Peptidylprolyl isomerase (FKBP15) in Sus scrofa

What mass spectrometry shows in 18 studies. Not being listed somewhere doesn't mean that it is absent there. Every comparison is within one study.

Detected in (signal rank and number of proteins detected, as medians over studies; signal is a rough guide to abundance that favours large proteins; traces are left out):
- pituitary gland; #620 of 6400 (1 study)
- anterior pituitary cells; #920 of 6400 (1 study)
- endometrium; #1000 of 5100 (1 study)
- stomach fundus; #790 of 2400 (1 study)
- kidney; #1300 of 3300 (1 study)
- liver; #1900 of 5600 (1 study)
- peripheral blood mononuclear cells; #1600 of 2800 (1 study)
- granulosa cells; #2100 of 4300 (1 study)
- duodenum; #1900 of 3500 (1 study)
- lung lower lobe; #1800 of 3200 (1 study)
- pancreas; #2700 of 6500 (2 studies, 2600 to 2800)
- right atrium; #2400 of 5200 (1 study)
- left ventricle; #2400 of 5000 (1 study)
- airway leukocytes; #1700 of 2400 (1 study)
- lung upper lobe; #1900 of 2900 (1 study)
- jejunum; #2100 of 3500 (1 study)
- left atrium; #2600 of 5200 (1 study)
- stomach pylorus; #2000 of 3000 (1 study)
- right ventricle; #2700 of 5000 (1 study)
- ileum; #2200 of 3300 (1 study)
- lung; #3100 of 6100 (1 study)
- lung; #2700 of 4600 (1 study)
- cecum; #2400 of 3500 (1 study)
- pancreatic ductal organoids; #3900 of 8300 (1 study)
- cerebral cortex; #3100 of 4600 (1 study)
- caudate nucleus; #3300 of 5100 (1 study)

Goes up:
- skeletal muscle (tibialis cranialis) of 3.5-month-old pigs; Duchenne muscular dystrophy model (DMD exon 52 deletion) vs wild type: 2.2× (n=3)